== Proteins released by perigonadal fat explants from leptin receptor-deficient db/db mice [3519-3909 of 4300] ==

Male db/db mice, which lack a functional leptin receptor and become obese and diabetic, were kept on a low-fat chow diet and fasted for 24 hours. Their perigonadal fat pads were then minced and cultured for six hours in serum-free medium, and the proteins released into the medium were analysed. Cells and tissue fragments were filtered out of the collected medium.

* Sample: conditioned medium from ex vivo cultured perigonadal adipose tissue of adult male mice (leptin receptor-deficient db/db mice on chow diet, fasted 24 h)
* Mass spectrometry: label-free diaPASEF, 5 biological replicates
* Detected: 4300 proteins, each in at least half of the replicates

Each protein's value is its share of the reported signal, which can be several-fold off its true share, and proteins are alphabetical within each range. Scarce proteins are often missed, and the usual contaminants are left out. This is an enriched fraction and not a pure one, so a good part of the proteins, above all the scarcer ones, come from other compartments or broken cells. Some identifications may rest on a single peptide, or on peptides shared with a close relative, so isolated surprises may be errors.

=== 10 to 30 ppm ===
gene name,accession,description
Aarsd1,Q3THG9,Alanyl-tRNA editing protein Aarsd1
Abhd10,Q6PE15,"Palmitoyl-protein thioesterase ABHD10, mitochondrial"
Abr,Q5SSL4,Active breakpoint cluster region-related protein
Ado,Q6PDY2,2-aminoethanethiol dioxygenase
Aldh3a2,P47740,Aldehyde dehydrogenase family 3 member A2
Anapc1,P53995,Anaphase-promoting complex subunit 1
Anxa4,P97429,Annexin A4
Anxa9,Q9JHQ0,Annexin A9
Arfrp1,Q8BXL7,ADP-ribosylation factor-related protein 1
Arhgap45,Q3TBD2,Rho GTPase-activating protein 45
Atp5mg,Q9CPQ8,"ATP synthase F(0) complex subunit g, mitochondrial"
Atxn2l,Q7TQH0,Ataxin-2-like protein
Bcar3,Q9QZK2,Breast cancer anti-estrogen resistance protein 3 homolog
Bod1l,E9Q6J5,Biorientation of chromosomes in cell division protein 1-like 1
Camk1d,Q8BW96,Calcium/calmodulin-dependent protein kinase type 1D
Ccs,Q9WU84,Copper chaperone for superoxide dismutase
Cd200,O54901,OX-2 membrane glycoprotein
Cdh2,P15116,Cadherin-2
Cdipt,Q8VDP6,CDP-diacylglycerol--inositol 3-phosphatidyltransferase
Cdkn2aip,Q8BI72,CDKN2A-interacting protein
Cetn3,O35648,Centrin-3
Cgnl1,Q6AW69,Cingulin-like protein 1
Cnn3,Q9DAW9,Calponin-3
Cnp,P16330,"2',3'-cyclic-nucleotide 3'-phosphodiesterase"
Coa6,Q8BGD8,Cytochrome c oxidase assembly factor 6 homolog
Cptp,Q8BS40,Ceramide-1-phosphate transfer protein
Cradd,O88843,Death domain-containing protein CRADD
Ctcf,Q61164,Transcriptional repressor CTCF
Ddx21,Q9JIK5,Nucleolar RNA helicase 2
Dhrs7b,Q99J47,Dehydrogenase/reductase SDR family member 7B
Dhx36,Q8VHK9,ATP-dependent DNA/RNA helicase DHX36
Dip2b,Q3UH60,Disco-interacting protein 2 homolog B
Dis3l2,Q8CI75,DIS3-like exonuclease 2
Dnaaf10,Q8BGF3,Dynein axonemal assembly factor 10
Dock5,B2RY04,Dedicator of cytokinesis protein 5
Dock8,Q8C147,Dedicator of cytokinesis protein 8
Dpy30,Q99LT0,Protein dpy-30 homolog
Dtx3l,Q3UIR3,E3 ubiquitin-protein ligase DTX3L
Ehbp1,Q69ZW3,EH domain-binding protein 1
Eif2ak2,Q03963,"Interferon-induced, double-stranded RNA-activated protein kinase"
Eif4e2,Q8BMB3,Eukaryotic translation initiation factor 4E type 2
Elp2,Q91WG4,Elongator complex protein 2
Endod1,Q8C522,Endonuclease domain-containing 1 protein
Fam20c,Q5MJS3,Extracellular serine/threonine protein kinase FAM20C
Fam234a,Q8C0Z1,Protein FAM234A
Fgl2,P12804,Fibroleukin
Fig4,Q91WF7,Polyphosphoinositide phosphatase
Flot1,O08917,Flotillin-1
Focad,A2AKG8,Focadhesin
Frmd8,Q3UFK8,FERM domain-containing protein 8
Gcat,O88986,"2-amino-3-ketobutyrate coenzyme A ligase, mitochondrial"
Gdpgp1,Q3TLS3,GDP-D-glucose phosphorylase 1
Gga3,Q8BMI3,ADP-ribosylation factor-binding protein GGA3
Gla,P51569,Alpha-galactosidase A
Gorab,Q8BRM2,RAB6-interacting golgin
Grcc10,O35127,Protein C10
Grwd1,Q810D6,Glutamate-rich WD repeat-containing protein 1
Gtf2f1,Q3THK3,General transcription factor IIF subunit 1
Hacd3,Q8K2C9,Very-long-chain (3R)-3-hydroxyacyl-CoA dehydratase 3
Hat1,Q8BY71,Histone acetyltransferase type B catalytic subunit
Hectd3,Q3U487,E3 ubiquitin-protein ligase HECTD3
Hif1an,Q8BLR9,Hypoxia-inducible factor 1-alpha inhibitor
Hoga1,Q9DCU9,"4-hydroxy-2-oxoglutarate aldolase, mitochondrial"
Hspa13,Q8BM72,Heat shock 70 kDa protein 13
Immt,Q8CAQ8,MICOS complex subunit Mic60
Inpp5d,Q9ES52,"Phosphatidylinositol 3,4,5-trisphosphate 5-phosphatase 1"
Itgb2,P11835,Integrin beta-2
Kirrel1,Q80W68,Kin of IRRE-like protein 1
Lgals9,O08573,Galectin-9
Lrch4,Q921G6,Leucine-rich repeat and calponin homology domain-containing protein 4
Marcksl1,P28667,MARCKS-related protein
Mark2,Q05512,Serine/threonine-protein kinase MARK2
Masp1,P98064,Mannan-binding lectin serine protease 1
Mblac1,Q8BWY4,Metallo-beta-lactamase domain-containing protein 1
Mettl13,Q91YR5,eEF1A lysine and N-terminal methyltransferase
Micall1,Q8BGT6,MICAL-like protein 1
Mlst8,Q9DCJ1,Target of rapamycin complex subunit LST8
Mmp3,P28862,Stromelysin-1
Msrb1,Q9JLC3,Methionine-R-sulfoxide reductase B1
Mtarc1,Q9CW42,Mitochondrial amidoxime-reducing component 1
Mup3,P04939,Major urinary protein 3
Mustn1,Q99JI1,Musculoskeletal embryonic nuclear protein 1
Mybbp1a,Q7TPV4,Myb-binding protein 1A
Myh10,Q61879,Myosin-10
Nanp,Q9CPT3,N-acylneuraminate-9-phosphatase
Ndufs1,Q91VD9,"NADH-ubiquinone oxidoreductase 75 kDa subunit, mitochondrial"
Nf2,P46662,Merlin
Ngdn,Q9DB96,Neuroguidin
Nhej1,Q3KNJ2,Non-homologous end-joining factor 1
Nmral1,Q8K2T1,NmrA-like family domain-containing protein 1
Nol7,Q9D7Z3,U3 small nucleolar RNA-associated protein NOL7
Nub1,P54729,NEDD8 ultimate buster 1
Nudt13,Q8JZU0,"NAD(P)H pyrophosphatase NUDT13, mitochondrial"
Nup214,Q80U93,Nuclear pore complex protein Nup214
Ocrl,Q6NVF0,Inositol polyphosphate 5-phosphatase OCRL
Pabpn1,Q8CCS6,Polyadenylate-binding protein 2
Pacs1,Q8K212,Phosphofurin acidic cluster sorting protein 1
Pacs2,Q3V3Q7,Phosphofurin acidic cluster sorting protein 2
Pacsin3,Q99JB8,Protein kinase C and casein kinase II substrate protein 3
Pank4,Q80YV4,4'-phosphopantetheine phosphatase
Paxx,Q8K0Y7,Protein PAXX
Pbxip1,Q3TVI8,Pre-B-cell leukemia transcription factor-interacting protein 1
Pdlim3,O70209,PDZ and LIM domain protein 3
Pfkfb1,P70266,"6-phosphofructo-2-kinase/fructose-2,6-bisphosphatase 1"
Pigr,O70570,Polymeric immunoglobulin receptor
Pisd,Q8BSF4,"Phosphatidylserine decarboxylase proenzyme, mitochondrial"
Pithd1,Q8BWR2,PITH domain-containing protein 1
Pla2r1,Q62028,Secretory phospholipase A2 receptor
Plau,P06869,Urokinase-type plasminogen activator
Pole3,Q9JKP7,DNA polymerase epsilon subunit 3
Polr2g,P62488,DNA-directed RNA polymerase II subunit RPB7
Ppp2r5b,Q6PD28,Serine/threonine-protein phosphatase 2A 56 kDa regulatory subunit beta isoform
Prp4k,Q61136,Serine/threonine-protein kinase PRP4 homolog
Prpf8,Q99PV0,Pre-mRNA-processing-splicing factor 8
Prune2,Q52KR3,Protein prune homolog 2
Ptprf,A2A8L5,Receptor-type tyrosine-protein phosphatase F
Pwp1,Q99LL5,Periodic tryptophan protein 1 homolog
Pxk,Q8BX57,PX domain-containing protein kinase-like protein
Rab3a,P63011,Ras-related protein Rab-3A
Rab3il1,Q8VDV3,Guanine nucleotide exchange factor for Rab-3A
Rbp7,Q9EPC5,Retinoid-binding protein 7
Retsat,Q64FW2,"All-trans-retinol 13,14-reductase"
Rmnd5a,Q80YQ8,E3 ubiquitin-protein ligase RMND5A
Rnasel,Q05921,2-5A-dependent ribonuclease
Rpa1,Q8VEE4,Replication protein A 70 kDa DNA-binding subunit
Rpn2,Q9DBG6,Dolichyl-diphosphooligosaccharide--protein glycosyltransferase subunit 2
Shc1,P98083,SHC-transforming protein 1
Slit3,Q9WVB4,Slit homolog 3 protein
Slmap,Q3URD3,Sarcolemmal membrane-associated protein
Smad2,Q62432,Mothers against decapentaplegic homolog 2
Smad4,P97471,Mothers against decapentaplegic homolog 4
Smc1a,Q9CU62,Structural maintenance of chromosomes protein 1A
Snw1,Q9CSN1,SNW domain-containing protein 1
Sorbs3,Q9R1Z8,Vinexin
Src,P05480,Proto-oncogene tyrosine-protein kinase Src
Srpk2,O54781,SRSF protein kinase 2
Steap4,Q923B6,Metalloreductase STEAP4
Tars2,Q3UQ84,"Threonine--tRNA ligase, mitochondrial"
Tax1bp1,Q3UKC1,Tax1-binding protein 1 homolog
Tbc1d8b,A3KGB4,TBC1 domain family member 8B
Timm9,Q9WV98,Mitochondrial import inner membrane translocase subunit Tim9
Tmed8,Q3UHI4,Protein TMED8
Tmed9,Q99KF1,Transmembrane emp24 domain-containing protein 9
Tradd,Q3U0V2,Tumor necrosis factor receptor type 1-associated DEATH domain protein
Trappc12,Q8K2L8,Trafficking protein particle complex subunit 12
Trem2,Q99NH8,Triggering receptor expressed on myeloid cells 2
Triobp,Q99KW3,TRIO and F-actin-binding protein
Ttc5,Q99LG4,Tetratricopeptide repeat protein 5
Uevld,Q3U1V6,Ubiquitin-conjugating enzyme E2 variant 3
Unc119b,Q8C4B4,Protein unc-119 homolog B
Usp19,Q3UJD6,Ubiquitin carboxyl-terminal hydrolase 19
Vdac1,Q60932,Non-selective voltage-gated ion channel VDAC1
Vps37c,Q8R105,Vacuolar protein sorting-associated protein 37C
Vps41,Q5KU39,Vacuolar protein sorting-associated protein 41 homolog
Vps4a,Q8VEJ9,Vacuolar protein sorting-associated protein 4A
Wdr12,Q9JJA4,Ribosome biogenesis protein WDR12
Wipi2,Q80W47,WD repeat domain phosphoinositide-interacting protein 2
Zc3hav1,Q3UPF5,Zinc finger CCCH-type antiviral protein 1
Zfand2b,Q91X58,AN1-type zinc finger protein 2B
Zfp91,Q62511,E3 ubiquitin-protein ligase ZFP91
Zfyve16,Q80U44,Zinc finger FYVE domain-containing protein 16
Zzef1,Q5SSH7,Zinc finger ZZ-type and EF-hand domain-containing protein 1

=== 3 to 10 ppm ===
gene name,protein id,protein
Ablim2,Q8BL65,Actin-binding LIM protein 2
Acp5,Q05117,Tartrate-resistant acid phosphatase type 5
Adamtsl2,Q7TSK7,ADAMTS-like protein 2
Aftph,Q80WT5,Aftiphilin
Ago2,Q8CJG0,Protein argonaute-2
Ahctf1,Q8CJF7,Protein ELYS
Alg5,Q9DB25,Dolichyl-phosphate beta-glucosyltransferase
Ampd2,Q9DBT5,AMP deaminase 2
Amz2,Q400C8,Archaemetzincin-2
Ang,P21570,Angiogenin
Ankrd40,Q5SUE8,Ankyrin repeat domain-containing protein 40
Apob,E9Q414,Apolipoprotein B-100
Arap1,Q4LDD4,"Arf-GAP with Rho-GAP domain, ANK repeat and PH domain-containing protein 1"
Arhgap24,Q8C4V1,Rho GTPase-activating protein 24
Arhgef10,Q8C033,Rho guanine nucleotide exchange factor 10
Arl1,P61211,ADP-ribosylation factor-like protein 1
Armc10,Q9D0L7,Armadillo repeat-containing protein 10
Atp2a2,O55143,Sarcoplasmic/endoplasmic reticulum calcium ATPase 2
Atp2b4,Q6Q477,Plasma membrane calcium-transporting ATPase 4
B3glct,Q8BHT6,"Beta-1,3-glucosyltransferase"
Bad,Q61337,Bcl2-associated agonist of cell death
Bcas3,Q8CCN5,BCAS3 microtubule associated cell migration factor
Bmp3,Q8BHE5,Bone morphogenetic protein 3
Btnl9,Q8BJE2,Butyrophilin-like protein 9
Capn7,Q9R1S8,Calpain-7
Cbr2,P08074,Carbonyl reductase [NADPH] 2
Ccdc167,Q9D162,Coiled-coil domain-containing protein 167
Ccdc186,Q8C9S4,Coiled-coil domain-containing protein 186
Ccdc9b,A3KGF9,Coiled-coil domain-containing protein 9B
Ccndbp1,Q3TVC7,Cyclin-D1-binding protein 1
Cd151,O35566,CD151 antigen
Cd59a,O55186,CD59A glycoprotein
Cdc23,Q8BGZ4,Cell division cycle protein 23 homolog
Cdh11,P55288,Cadherin-11
Cdh16,O88338,Cadherin-16
Cep41,Q99NF3,Centrosomal protein of 41 kDa
Ces1f,Q91WU0,Carboxylesterase 1F
Chmp1a,Q921W0,Charged multivesicular body protein 1a
Clstn1,Q9EPL2,Calsyntenin-1
Cnn1,Q08091,Calponin-1
Cnot1,Q6ZQ08,CCR4-NOT transcription complex subunit 1
Cnpy3,Q9DAU1,Protein canopy homolog 3
Cog3,Q8CI04,Conserved oligomeric Golgi complex subunit 3
Col12a1,Q60847,Collagen alpha-1(XII) chain
Ctnnb1,Q02248,Catenin beta-1
Cyc1,Q9D0M3,"Cytochrome c1, heme protein, mitochondrial"
Cyhr1,Q9QXA1,
Ddr2,Q62371,Discoidin domain-containing receptor 2
Ddx42,Q810A7,ATP-dependent RNA helicase DDX42
Dhx29,Q6PGC1,ATP-dependent RNA helicase DHX29
Dhx9,O70133,ATP-dependent RNA helicase A
Dkc1,Q9ESX5,H/ACA ribonucleoprotein complex subunit DKC1
Dkk3,Q9QUN9,Dickkopf-related protein 3
Dnajb12,Q9QYI4,DnaJ homolog subfamily B member 12
Dpm1,O70152,Dolichol-phosphate mannosyltransferase subunit 1
Drg2,Q9QXB9,Developmentally-regulated GTP-binding protein 2
Eif4ebp2,P70445,Eukaryotic translation initiation factor 4E-binding protein 2
Eml3,Q8VC03,Echinoderm microtubule-associated protein-like 3
Exoc6b,A6H5Z3,Exocyst complex component 6B
F10,O88947,Coagulation factor X
F11r,O88792,Junctional adhesion molecule A
F9,P16294,Coagulation factor IX
Fap,P97321,Prolyl endopeptidase FAP
Fbxl15,Q91W61,F-box/LRR-repeat protein 15
Fitm2,P59266,Acyl-coenzyme A diphosphatase FITM2
Flt4,P35917,Vascular endothelial growth factor receptor 3
Fundc1,Q9DB70,FUN14 domain-containing protein 1
Fundc2,Q9D6K8,FUN14 domain-containing protein 2
Gadd45gip1,Q9CR59,Large ribosomal subunit protein mL64
Gcc1,Q9D4H2,GRIP and coiled-coil domain-containing protein 1
Gigyf2,Q6Y7W8,GRB10-interacting GYF protein 2
Gipc2,Q9Z2H7,PDZ domain-containing protein GIPC2
Glb1l,Q8VC60,Beta-galactosidase-1-like protein
Glrx2,Q923X4,"Glutaredoxin-2, mitochondrial"
Gucy1b1,O54865,Guanylate cyclase soluble subunit beta-1
Habp2,Q8K0D2,Factor VII-activating protease
Hacl1,Q9QXE0,2-hydroxyacyl-CoA lyase 1
Hdac10,Q6P3E7,Polyamine deacetylase HDAC10
Hdac6,Q9Z2V5,Protein deacetylase HDAC6
Heatr5a,Q5PRF0,HEAT repeat-containing protein 5A
Heatr5b,Q8C547,HEAT repeat-containing protein 5B
Hmcn2,A2AJ76,Hemicentin-2
Hpgds,Q9JHF7,Hematopoietic prostaglandin D synthase
Ifih1,Q8R5F7,Interferon-induced helicase C domain-containing protein 1
Ifitm2,Q99J93,Interferon-induced transmembrane protein 2
Ifrd1,P19182,Interferon-related developmental regulator 1
Igfbp2,P47877,Insulin-like growth factor-binding protein 2
Igh-VJ558,P01758,Ig heavy chain V region 108A
Inppl1,Q6P549,"Phosphatidylinositol 3,4,5-trisphosphate 5-phosphatase 2"
Ipo11,Q8K2V6,Importin-11
Ipo13,Q8K0C1,Importin-13
Irak4,Q8R4K2,Interleukin-1 receptor-associated kinase 4
Irf2bp2,E9Q1P8,Interferon regulatory factor 2-binding protein 2
Itch,Q8C863,E3 ubiquitin-protein ligase Itchy
Itgam,P05555,Integrin alpha-M
Itgb1bp1,O35671,Integrin beta-1-binding protein 1
Kctd21,Q3URF8,BTB/POZ domain-containing protein KCTD21
Kif1b,Q60575,Kinesin-like protein KIF1B
Klc4,Q9DBS5,Kinesin light chain 4
Klhl22,Q99JN2,Kelch-like protein 22
Ldhd,Q7TNG8,"Probable D-lactate dehydrogenase, mitochondrial"
Lgals7,O54974,Galectin-7
Limd2,Q8BGB5,LIM domain-containing protein 2
Lipt2,Q9D009,"Octanoyl-[acyl-carrier-protein]:protein N-octanoyltransferase LIPT2, mitochondrial"
Lpxn,Q99N69,Leupaxin
Lrpprc,Q6PB66,"Leucine-rich PPR motif-containing protein, mitochondrial"
Lrrc25,Q8K1T1,Leucine-rich repeat-containing protein 25
Lsm7,Q9CQQ8,U6 snRNA-associated Sm-like protein LSm7
Maea,Q4VC33,E3 ubiquitin-protein transferase MAEA
Mak16,Q8BGS0,Protein MAK16 homolog
Manba,Q8K2I4,Beta-mannosidase
Mcfd2,Q8K5B2,Multiple coagulation factor deficiency protein 2 homolog
Mcm2,P97310,DNA replication licensing factor MCM2
Met,P16056,Hepatocyte growth factor receptor
Metrnl,Q8VE43,Meteorin-like protein
Mgat5,Q8R4G6,"Alpha-1,6-mannosylglycoprotein 6-beta-N-acetylglucosaminyltransferase A"
Micos13,Q8R404,MICOS complex subunit MIC13
Mlkl,Q9D2Y4,Mixed lineage kinase domain-like protein
Mrpl52,Q9D0Y8,Large ribosomal subunit protein mL52
Mthfr,Q9WU20,Methylenetetrahydrofolate reductase (NADPH)
Mtmr12,Q80TA6,Myotubularin-related protein 12
Mtmr2,Q9Z2D1,"Phosphatidylinositol-3,5-bisphosphate 3-phosphatase MTMR2"
Mtor,Q9JLN9,Serine/threonine-protein kinase mTOR
Mycbp2,Q7TPH6,E3 ubiquitin-protein ligase MYCBP2
Myh14,Q6URW6,Myosin-14
Myo9b,Q9QY06,Unconventional myosin-IXb
Naa30,Q8CES0,N-alpha-acetyltransferase 30
Napepld,Q8BH82,N-acyl-phosphatidylethanolamine-hydrolyzing phospholipase D
Ncbp1,Q3UYV9,Nuclear cap-binding protein subunit 1
Ndufa10,Q99LC3,"NADH dehydrogenase [ubiquinone] 1 alpha subcomplex subunit 10, mitochondrial"
Nectin3,Q9JLB9,Nectin-3
Nelfe,P19426,Negative elongation factor E
Nop16,Q9CPT5,Nucleolar protein 16
Nr2c2ap,Q3TV70,Nuclear receptor 2C2-associated protein
Nsmaf,O35242,Protein FAN
Nudt15,Q8BG93,Nucleotide triphosphate diphosphatase NUDT15
P33monox,Q9DBN4,Putative monooxygenase p33MONOX
Paf1,Q8K2T8,RNA polymerase II-associated factor 1 homolog
Pelo,Q80X73,Protein pelota homolog
Pfkm,P47857,"ATP-dependent 6-phosphofructokinase, muscle type"
Phf5a,P83870,PHD finger-like domain-containing protein 5A
Phlda3,Q9WV95,Pleckstrin homology-like domain family A member 3
Pik3ca,P42337,"Phosphatidylinositol 4,5-bisphosphate 3-kinase catalytic subunit alpha isoform"
Pik3cb,Q8BTI9,"Phosphatidylinositol 4,5-bisphosphate 3-kinase catalytic subunit beta isoform"
Pipox,Q9D826,Peroxisomal sarcosine oxidase
Plxna2,P70207,Plexin-A2
Plxnb2,B2RXS4,Plexin-B2
Pnpt1,Q8K1R3,"Polyribonucleotide nucleotidyltransferase 1, mitochondrial"
Pofut1,Q91ZW2,GDP-fucose protein O-fucosyltransferase 1
Poglut3,G5E897,Protein O-glucosyltransferase 3
Polr2i,P60898,DNA-directed RNA polymerase II subunit RPB9
Ppip5k1,A2ARP1,Inositol hexakisphosphate and diphosphoinositol-pentakisphosphate kinase 1
Ppp1r8,Q8R3G1,Nuclear inhibitor of protein phosphatase 1
Ppwd1,Q8CEC6,Peptidylprolyl isomerase domain and WD repeat-containing protein 1
Ptprc,P06800,Receptor-type tyrosine-protein phosphatase C
Pus10,Q9D3U0,tRNA pseudouridine synthase Pus10
Rab23,P35288,Ras-related protein Rab-23
Rab32,Q9CZE3,Ras-related protein Rab-32
Rab3d,P35276,Ras-related protein Rab-3D
Rab4b,Q91ZR1,Ras-related protein Rab-4B
Rabac1,Q9Z0S9,Prenylated Rab acceptor protein 1
Ralgapb,Q8BQZ4,Ral GTPase-activating protein subunit beta
Ranbp10,Q6VN19,Ran-binding protein 10
Rap1a,P62835,Ras-related protein Rap-1A
Rap2c,Q8BU31,Ras-related protein Rap-2c
Rb1cc1,Q9ESK9,RB1-inducible coiled-coil protein 1
Rbck1,Q9WUB0,RanBP-type and C3HC4-type zinc finger-containing protein 1
Rbm26,Q6NZN0,RNA-binding protein 26
Rbmxl1,Q91VM5,"RNA binding motif protein, X-linked-like-1"
Rbsn,Q80Y56,Rabenosyn-5
Rdh11,Q9QYF1,Retinol dehydrogenase 11
Reck,Q9Z0J1,Reversion-inducing cysteine-rich protein with Kazal motifs
Rflnb,Q5SVD0,Refilin-B
Rhoq,Q8R527,Rho-related GTP-binding protein RhoQ
Rilpl1,Q9JJC6,RILP-like protein 1
Rnd3,P61588,Rho-related GTP-binding protein RhoE
Rnf123,Q5XPI3,E3 ubiquitin-protein ligase RNF123
Rnf181,Q9CY62,E3 ubiquitin-protein ligase RNF181
Rnmt,Q9D0L8,mRNA cap guanine-N(7) methyltransferase
Scamp3,O35609,Secretory carrier-associated membrane protein 3
Scyl3,Q9DBQ7,Protein-associating with the carboxyl-terminal domain of ezrin
Sec14l1,A8Y5H7,SEC14-like protein 1
Sell,P18337,L-selectin
Sfn,O70456,14-3-3 protein sigma
Sh3pxd2a,O89032,SH3 and PX domain-containing protein 2A
Slc16a1,P53986,Monocarboxylate transporter 1
Slc1a5,P51912,Neutral amino acid transporter B(0)
Slc27a4,Q91VE0,Long-chain fatty acid transport protein 4
Slc2a4,P14142,"Solute carrier family 2, facilitated glucose transporter member 4"
Smcr8,Q3UMB5,Guanine nucleotide exchange protein SMCR8
Snx17,Q8BVL3,Sorting nexin-17
Spart,Q8R1X6,Spartin
Spint1,Q9R097,Kunitz-type protease inhibitor 1
Srr,Q9QZX7,Serine racemase
Stag2,O35638,Cohesin subunit SA-2
Stard10,Q9JMD3,START domain-containing protein 10
Stc2,O88452,Stanniocalcin-2
Supt16h,Q920B9,FACT complex subunit SPT16
Tecpr1,Q80VP0,Tectonin beta-propeller repeat-containing protein 1
Tep1,P97499,Telomerase protein component 1
Terf2ip,Q91VL8,Telomeric repeat-binding factor 2-interacting protein 1
Tex2,Q6ZPJ0,Testis-expressed protein 2
Thbs2,Q03350,Thrombospondin-2
Tie1,Q06806,Tyrosine-protein kinase receptor Tie-1
Tinagl1,Q99JR5,Tubulointerstitial nephritis antigen-like
Tle3,Q08122,Transducin-like enhancer protein 3
Tmem14c,Q9CQN6,Transmembrane protein 14C
Tnc,Q80YX1,Tenascin
Ttc7b,E9Q6P5,Tetratricopeptide repeat protein 7B
Ttpa,Q8BWP5,Alpha-tocopherol transfer protein
Txlng,Q8BHN1,Gamma-taxilin
Tyw5,A2RSX7,tRNA wybutosine-synthesizing protein 5
Uaca,Q8CGB3,Uveal autoantigen with coiled-coil domains and ankyrin repeats
Ube2w,Q8VDW4,Ubiquitin-conjugating enzyme E2 W
Use1,Q9CQ56,Vesicle transport protein USE1
Uvrag,Q8K245,UV radiation resistance-associated protein
Vkorc1l1,Q6TEK5,Vitamin K epoxide reductase complex subunit 1-like protein 1
Vps18,Q8R307,Vacuolar protein sorting-associated protein 18 homolog
Vps51,Q3UVL4,Vacuolar protein sorting-associated protein 51 homolog
Wbp11,Q923D5,WW domain-binding protein 11
Wtap,Q9ER69,Pre-mRNA-splicing regulator WTAP
Xrcc6,P23475,X-ray repair cross-complementing protein 6
Xylb,Q3TNA1,Xylulose kinase
Zbp1,Q9QY24,Z-DNA-binding protein 1
Zfr,O88532,Zinc finger RNA-binding protein
Zfyve21,Q8VCM3,Zinc finger FYVE domain-containing protein 21
Znf598,Q80YR4,E3 ubiquitin-protein ligase ZNF598
Znf830,Q8R1N0,Zinc finger protein 830
Zw10,O54692,Centromere/kinetochore protein zw10 homolog